Myo18a – Unconventional myosin-XVIIIa, Mus musculus (entries 1 to 242 of 484)

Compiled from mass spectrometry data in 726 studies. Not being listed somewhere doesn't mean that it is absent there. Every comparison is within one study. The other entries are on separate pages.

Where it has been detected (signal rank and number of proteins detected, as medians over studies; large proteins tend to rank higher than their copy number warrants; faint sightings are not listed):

* colon epithelium (Mus musculus with Citrobacter rodentium) | #130 of 6300 (1 study)
* thalamus | #180 of 8800 (1 study)
* liver sinusoidal endothelial cells | #200 of 6500 (1 study)
* glomeruli | #250 of 9700 (1 study)
* diaphragm | #250 of 6100 (1 study)
* cortical neurons (Mus musculus with West Nile virus) | #230 of 4800 (1 study)
* mesangial cells | #220 of 3500 (1 study)
* EpH4 cells | #160 of 1800 (1 study)
* prefrontal cortex | #300 of 5600 (4 studies, 110 to 630)
* glomerular endothelial cells | #250 of 4000 (1 study)
* embryo head | #360 of 7400 (1 study)
* cortical astrocytes | #350 of 6500 (1 study)
* podocytes | #320 of 5500 (2 studies, 310 to 320)
* B16-F10 cells | #390 of 7400 (1 study)
* corpus callosum | #380 of 5100 (2 studies, 180 to 580)
* liver endothelial cells | #350 of 4100 (1 study)
* dorsal root ganglion macrophages | #240 of 1900 (1 study)
* iKras PDAC cells | #400 of 5100 (1 study)
* AML12 cells | #390 of 4100 (3 studies, 350 to 1000)
* bone marrow inflammatory monocytes | #530 of 6700 (1 study)
* Th17 cells | #540 of 6000 (1 study)
* proximal colon | #540 of 5900 (1 study)
* MH22a cells | #570 of 6300 (1 study)
* ventral tegmental area | #420 of 3200 (1 study)
* spinal cord neural stem cells | #540 of 5400 (1 study)
* spleen B cells | #590 of 5900 (2 studies, 560 to 610)
* gastric epithelial cells | #510 of 4400 (1 study)
* hippocampal slice culture | #320 of 1800 (1 study)
* alveolar type 2 cells | #480 of 3700 (1 study)
* medial prefrontal cortex | #390 of 2400 (1 study)
* distal colon | #630 of 6000 (1 study)
* ileum | #640 of 6100 (1 study)
* mixed forebrain culture | #500 of 3300 (1 study)
* blood progenitor cells | #790 of 8300 (1 study)
* lung fibroblasts | #750 of 7100 (1 study)
* NCU10K cells | #540 of 3600 (1 study)
* B cells | #700 of 6000 (3 studies, 490 to 880)
* cortical neurons | #640 of 4900 (9 studies, middle half 320 to 1400)
* cortical cultures (Mus musculus with Human alphaherpesvirus 1) | #590 of 4100 (1 study)
* cultured hippocampal neurons | #610 of 4400 (1 study)
* cortical cultures | #610 of 4200 (1 study)
* forebrain | #660 of 4700 (2 studies, 500 to 810)
* LLC cells | #750 of 5500 (1 study)
* Th2 cells | #860 of 7200 (2 studies, 740 to 990)
* lung neutrophils | #650 of 4000 (2 studies, 490 to 800)
* neural stem cells | #660 of 4000 (3 studies, 510 to 3400)
* skeletal muscle fibers | #430 of 1700 (2 studies, 370 to 490)
* cardiomyocytes | #450 of 1800 (3 studies, 440 to 700)
* muscle-tendon junction | #620 of 3400 (1 study)
* peritoneal exudate cells | #730 of 4700 (1 study)
* LM3 cells | #800 of 5800 (1 study)
* intestinal villus | #340 of 1000 (1 study)
* muscle | #630 of 3500 (2 studies, 530 to 730)
* cerebral cortex | #720 of 4500 (15 studies, middle half 440 to 1300)
* peritoneal mast cells | #750 of 4700 (1 study)
* bone marrow neutrophils | #700 of 4000 (3 studies, 460 to 1000)
* glomerulus | #720 of 4200 (5 studies, 400 to 1400)
* striatum | #800 of 5100 (9 studies, middle half 700 to 1200)
* T cells | #870 of 6100 (3 studies, 710 to 2400)
* paw skin | #930 of 6900 (2 studies, 100 to 1800)
* hippocampal neurons | #960 of 7300 (2 studies, 760 to 1200)
* kidney glomerulus | #1100 of 8800 (1 study)
* plantaris muscle | #200 of 300 (1 study)
* brain | #760 of 4400 (45 studies, middle half 360 to 1200)
* lineage-negative bone marrow cells | #720 of 4000 (1 study)
* cortico-hippocampal neurons | #710 of 3800 (1 study)
* AML cells | #870 of 5600 (1 study)
* visceral adipose tissue | #1100 of 8700 (1 study)
* dendritic cells | #280 of 560 (1 study)
* GT1-7 cells | #760 of 4200 (1 study)
* quadriceps muscle | #660 of 3100 (3 studies, 520 to 1100)
* kidney medullary cells | #790 of 4200 (1 study)
* cortical thymic epithelial cells | #660 of 2900 (1 study)
* blood myeloid cells | #970 of 6000 (1 study)
* N9 microglia | #1000 of 6300 (1 study)
* subcutaneous adipose tissue | #1200 of 8700 (1 study)
* hepatoma cells | #1200 of 8600 (1 study)
* skin fibroblasts | #940 of 5400 (1 study)
* Hepa 1-6 cells | #1100 of 7800 (1 study)
* natural killer cells | #880 of 4600 (1 study)
* heart left ventricle | #690 of 2900 (7 studies, 270 to 1400)
* synovial fluid cells | #730 of 3100 (1 study)
* colon epithelial cells | #900 of 4700 (5 studies, 130 to 2100)
* blood basophils | #800 of 3700 (1 study)
* metaphase II oocytes | #540 of 1600 (1 study)
* bone marrow monocytes | #860 of 4100 (1 study)
* late 1-cell embryo | #970 of 5200 (2 studies, 920 to 1000)
* circle of Willis | #860 of 4000 (1 study)
* MII oocytes | #980 of 5200 (3 studies, 920 to 1100)
* naive CD4+ T cells | #800 of 3500 (4 studies, 500 to 2100)
* cardiac endothelial cells | #640 of 2100 (1 study)
* activated B cells | #1200 of 7800 (2 studies, 920 to 1500)
* colonic mucus | #540 of 1500 (1 study)
* cardiac outflow tract | #1100 of 6200 (1 study)
* germinal vesicle oocytes | #860 of 3800 (2 studies, 550 to 1200)
* cecal submucosal edema | #640 of 2100 (1 study)
* reprogrammed hepatocytes | #880 of 3800 (1 study)
* lung tumor-derived cells | #600 of 1800 (1 study)
* soleus muscle | #950 of 4500 (6 studies, 300 to 1000)
* induced regulatory T cells | #880 of 3800 (1 study)
* hippocampus | #920 of 4100 (40 studies, middle half 510 to 1200)
* sciatic nerve | #1100 of 5500 (6 studies, 130 to 1900)
* kidney cortex | #610 of 1800 (1 study)
* cortex | #780 of 2900 (2 studies, 680 to 870)
* cecum | #950 of 4200 (1 study)
* late 2-cell embryo | #1100 of 5200 (2 studies, 1000 to 1100)
* preosteoclasts | #1100 of 5600 (1 study)
* olfactory bulb | #890 of 3600 (3 studies, 880 to 1200)
* type II pneumocytes | #600 of 1600 (1 study)
* bone marrow | #1200 of 6200 (3 studies, 1100 to 2600)
* B16 cells | #1100 of 5600 (1 study)
* nucleus accumbens | #920 of 3600 (2 studies, 840 to 1000)
* primary neurons | #1100 of 5000 (2 studies, 390 to 1800)
* dorsal root ganglion | #1400 of 7900 (3 studies, 260 to 1400)
* spleen | #1200 of 6300 (12 studies, middle half 770 to 2000)
* MutuDC cells | #1300 of 6400 (1 study)
* NSC-34 cells | #1300 of 6300 (1 study)
* right atrium | #1200 of 5500 (2 studies, 1100 to 1200)
* 8-cell embryo | #930 of 3400 (2 studies, 670 to 1200)
* C2C12 cells | #1200 of 6100 (2 studies, 820 to 1700)
* left atrium | #1200 of 5300 (2 studies, 1100 to 1300)
* lung | #1200 of 5700 (18 studies, middle half 910 to 1700)
* ML-1 cells | #1400 of 7000 (1 study)
* 1-cell embryo | #730 of 2000 (2 studies, 520 to 930)
* Purkinje cells | #840 of 2600 (1 study)
* left ventricle | #1100 of 4800 (5 studies, 640 to 1700)
* intestinal crypts | #1000 of 3800 (2 studies, 910 to 1100)
* large intestine | #1400 of 7300 (1 study)
* fibroblasts | #1300 of 6400 (2 studies, 1000 to 1600)
* brown adipose tissue | #1100 of 4600 (9 studies, middle half 1000 to 2400)
* preCFU-E bone marrow progenitors | #1100 of 4400 (1 study)
* abscess interface (Mus musculus with Staphylococcus aureus) | #790 of 2200 (1 study)
* bone marrow pro/pre-B cells | #1100 of 4200 (1 study)
* full-grown oocytes | #970 of 3200 (2 studies, 840 to 1100)
* frontal cortex | #1300 of 5400 (2 studies, 740 to 1800)
* primary myoblasts | #1300 of 5000 (2 studies, 1200 to 1300)
* neocortex | #1300 of 5100 (1 study)
* midbrain | #1300 of 5100 (1 study)
* osteoclasts | #1000 of 3400 (1 study)
* spinal cord macrophages | #1600 of 8400 (1 study)
* kidney | #1300 of 5500 (22 studies, middle half 900 to 1800)
* preMegE bone marrow progenitors | #1200 of 4200 (1 study)
* heart | #1100 of 3900 (29 studies, middle half 630 to 1600)
* small intestine | #1400 of 6000 (2 studies, 940 to 1900)
* lymph node T cells | #1500 of 7000 (1 study)
* oocytes | #810 of 2000 (5 studies, 560 to 1000)
* brainstem | #1300 of 5000 (2 studies, 1100 to 1400)
* MPC3 cells | #930 of 2500 (1 study)
* lung adenocarcinoma cells | #1400 of 5500 (1 study)
* right ventricle | #1300 of 4900 (3 studies, 1100 to 1400)
* MIN6 cells | #1700 of 8300 (1 study)
* intestinal epithelial cells | #1600 of 7300 (1 study)
* gastrocnemius muscle | #1000 of 3100 (6 studies, 470 to 1700)
* triceps brachii muscle | #850 of 2000 (1 study)
* TtT/GF cells | #840 of 2000 (1 study)
* pancreatic cancer cells | #1600 of 7100 (1 study)
* thymus | #1700 of 7800 (3 studies, 690 to 1700)
* C2C12 myotubes | #1200 of 3700 (4 studies, 260 to 1400)
* retina | #1300 of 4500 (9 studies, middle half 1200 to 2400)
* motor cortex | #900 of 2100 (1 study)
* kidney abscess (Mus musculus with Staphylococcus aureus) | #910 of 2100 (1 study)
* mast cells | #1600 of 6600 (1 study)
* lung tumor | #1400 of 5000 (2 studies, 1200 to 1600)
* bEnd.3 cells | #1500 of 5300 (2 studies, 1200 to 1800)
* intestinal organoids | #1400 of 4600 (3 studies, 1300 to 1700)
* hypothalamus | #1400 of 5000 (8 studies, middle half 1200 to 1600)
* femur | #1600 of 6200 (1 study)
* extensor digitorum longus muscle | #1200 of 3400 (2 studies, 920 to 1400)
* spinal cord | #1200 of 3300 (5 studies, 990 to 1600)
* gastruloids | #1500 of 5000 (1 study)
* astrocytes | #1700 of 6800 (2 studies, 790 to 2600)
* bone marrow-derived macrophages | #1600 of 5600 (10 studies, middle half 680 to 1900)
* colon (Mus musculus with Citrobacter rodentium) | #1400 of 4700 (1 study)
* liver | #1500 of 5000 (80 studies, middle half 980 to 2000)
* peripheral nerve | #1100 of 2900 (1 study)
* CD4+ T cells | #1700 of 6600 (8 studies, middle half 1300 to 2000)
* embryonic cerebral cortex | #1700 of 6200 (2 studies, 1500 to 1800)
* cultured microglia | #1800 of 7000 (1 study)
* activated CD4+ T cells | #1500 of 4600 (2 studies, 1400 to 1500)
* Y1 cells | #1300 of 3400 (1 study)
* hepatocellular carcinoma tumor | #720 of 1100 (1 study)
* kidney tubules | #1700 of 6100 (2 studies, 1400 to 2000)
* intestine | #1700 of 6000 (4 studies, 490 to 2400)
* colon enterocytes | #860 of 1500 (1 study)
* flexor digitorum brevis muscle | #920 of 1700 (1 study)
* inhibitory forebrain neurons | #1400 of 3800 (1 study)
* Ba/F3 cells | #1600 of 5300 (2 studies, 1500 to 1800)
* 2-cell embryo | #970 of 1800 (2 studies, 610 to 1300)
* pelvis | #1800 of 6100 (1 study)
* macrophages | #1700 of 5500 (2 studies, 1600 to 1700)
* tendon | #1400 of 3600 (1 study)
* skeletal muscle | #1300 of 3300 (15 studies, middle half 830 to 1500)
* jejunum | #1700 of 5400 (3 studies, 1600 to 2100)
* pancreatic islets | #1800 of 5900 (5 studies, 380 to 2300)
* E0771 cells | #1800 of 6000 (1 study)
* spermatogonia | #1800 of 5900 (2 studies, 1300 to 2300)
* embryo | #1700 of 5400 (2 studies, 920 to 2500)
* epididymal white adipose tissue | #1800 of 6200 (3 studies, 850 to 4500)
* forearm bone | #1900 of 6400 (1 study)
* colon absorptive progenitor cells | #960 of 1600 (1 study)
* mini-oocytes | #1800 of 6000 (1 study)
* blastocyst | #1700 of 5200 (2 studies, 1200 to 2200)
* stomach | #2100 of 7700 (3 studies, 1400 to 2600)
* colon | #1500 of 3700 (10 studies, middle half 1400 to 1800)
* spinal cord stem cell cultures | #1700 of 4900 (1 study)
* cytotoxic T cells | #2000 of 6600 (5 studies, 1300 to 2100)
* leukemia stem cells | #1900 of 6100 (2 studies, 1300 to 2500)
* primary hepatocytes | #1700 of 4900 (2 studies, 1500 to 2000)
* 4-cell embryo | #1100 of 2000 (3 studies, 840 to 1400)
* cerebral microvessels | #1200 of 2300 (1 study)
* Hoxb8-derived macrophages | #1800 of 5100 (2 studies, 1700 to 1900)
* embryonic fibroblasts | #2000 of 6500 (17 studies, middle half 1400 to 2600)
* hepatocytes | #1600 of 3900 (5 studies, 440 to 2200)
* colon crypt stem cells | #1000 of 1600 (1 study)
* calvaria | #1700 of 4600 (1 study)
* pancreas | #2100 of 7000 (3 studies, 310 to 2400)
* NIH-3T3 cells | #1900 of 5700 (5 studies, 1800 to 2400)
* liver-recruited macrophages | #1800 of 4600 (1 study)
* thoracic aorta | #2300 of 7900 (1 study)
* CGR8 cells | #2000 of 6000 (1 study)
* tibialis anterior muscle | #1200 of 2000 (3 studies, 1100 to 1300)
* lens fiber cells | #1300 of 2300 (1 study)
* testis | #2300 of 7200 (5 studies, 1100 to 3100)
* RIL-175 cells | #1200 of 1900 (1 study)
* bone marrow-derived dendritic cells | #1500 of 2900 (2 studies, 1400 to 1500)
* hippocampal graft (Homo sapiens with Mus musculus) | #2400 of 7600 (1 study)
* skin | #2000 of 5400 (2 studies, 1400 to 2700)
* hippocampal CA pyramidal cell layer | #1700 of 3800 (1 study)
* RAW264.7 cells | #2000 of 5100 (4 studies, 1300 to 3200)
* microglia | #2200 of 6100 (8 studies, middle half 1500 to 2200)
* mIMCD-3 cells | #2000 of 5100 (2 studies, 1000 to 2900)
* CD8+ T cells | #2300 of 6600 (11 studies, middle half 1800 to 2800)
* dentate gyrus | #1700 of 3800 (2 studies, 1100 to 2300)
* reticulocytes | #1300 of 2000 (1 study)
* naive CD8+ T cells | #1900 of 4700 (2 studies, 1800 to 2000)
* forebrain excitatory neurons | #1900 of 4700 (1 study)
* small cell lung cancer cells | #2200 of 5700 (1 study)
* sublingual gland | #1800 of 3900 (1 study)
* forepaw | #1700 of 3500 (1 study)
* tenocytes | #2300 of 6200 (1 study)
* neural retina | #2300 of 6200 (2 studies, 1800 to 2700)
* back skin | #1700 of 3600 (1 study)